# rps12-A Small ribosomal subunit protein uS12cz/uS12cy in Arabidopsis thaliana

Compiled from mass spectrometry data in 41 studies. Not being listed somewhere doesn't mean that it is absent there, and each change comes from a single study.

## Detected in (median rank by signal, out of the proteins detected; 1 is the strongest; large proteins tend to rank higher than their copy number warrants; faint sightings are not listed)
rosette	#730 of 3800 (3 studies, 450 to 750)
shoot	#980 of 4400 (3 studies, 410 to 1000)
whole plant	#1000 of 4800 (4 studies, 73 to 1700)
seedling	#960 of 4000 (15 studies, middle half 680 to 1400)
leaf	#1200 of 2900 (10 studies, middle half 670 to 1500)
seed	#3500 of 7800 (1 study)

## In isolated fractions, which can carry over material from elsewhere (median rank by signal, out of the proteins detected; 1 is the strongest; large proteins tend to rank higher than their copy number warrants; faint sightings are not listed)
leaf, membranes	#280 of 2600 (1 study)
leaf, cell wall	#270 of 2300 (1 study)
leaf, thylakoid membranes	#290 of 1600 (2 studies, 270 to 310)

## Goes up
seeds of Arabidopsis thaliana accession Col-0 | imbibed (48 h) vs freshly harvested seeds, polysomal fraction | 26-fold (n=3)
seedlings of Arabidopsis thaliana Col-0 | clpc1 mutant vs wild type | 1.6-fold (n=3)
8-day-old dark-grown seedlings of Arabidopsis thaliana | lon1-1 mutant vs wild type Col-0 | 1.7-fold (n=3)

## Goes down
seeds of Arabidopsis thaliana accession Cvi-0 vs seeds of Arabidopsis thaliana accession Col-0 | Cvi-0 vs Col-0, imbibed seeds, polysomal fraction | 4.5-fold (n=3)
3-day-old Arabidopsis thaliana seedlings | bpg2-2 mutant vs wild type | 4-fold (n=3)
3-day-old Arabidopsis thaliana seedlings | heterozygous uS10c deletion vs wild type | 1.8-fold (n=3)
3-day-old Arabidopsis thaliana seedlings | bpg2 mutant with heterozygous uS10c deletion vs wild type | 16-fold (n=3)
6-day-old Arabidopsis thaliana Col-0 seedlings | lincomycin vs untreated, in Col-0 | quantified only in Col-0 control (n=3)
6-day-old Arabidopsis thaliana gun1-102 mutant seedlings | lincomycin vs untreated, in gun1-102 mutant | quantified only in gun1 control (n=3)
Arabidopsis thaliana Col-0 plants | nitrogen starvation vs control with nitrogen | 2-fold (n=4)
Arabidopsis thaliana plants | carbon starvation vs control with carbon, in atg5 knockout | 2.5-fold (n=4)
Arabidopsis thaliana plants | nitrogen starvation vs control with nitrogen, in atg5 knockout | 4-fold (n=4)
Arabidopsis thaliana plants | nitrogen starvation vs control with nitrogen, in atg7 knockout | 6.2-fold (n=4)
Arabidopsis thaliana plants | nitrogen starvation vs control with nitrogen, in atg8 nine-gene mutant | 3.3-fold (n=4)

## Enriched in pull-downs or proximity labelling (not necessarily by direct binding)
anti-GFP pull-downs from leaves of adult Arabidopsis thaliana plants inoculated with Pseudomonas syringae pv. tomato DC3000 hrcC- | YFP-RH3 pull-down vs untransformed control, Pst DC3000 hrcC- inoculated | 5.2-fold (n=3)
anti-GFP pull-downs from leaves of adult Arabidopsis thaliana plants inoculated with Pseudomonas syringae pv. tomato DC3000 (HopZ1a) | YFP-RH3 pull-down vs untransformed control, Pst DC3000 (HopZ1a) inoculated | 5.1-fold (n=3)
streptavidin pull-downs from biotin-treated 7-day-old Arabidopsis thaliana seedlings | GBPL3-TurboID-3HA pull-down vs wild-type control pull-down | quantified only in GBPL3 bait (n=2)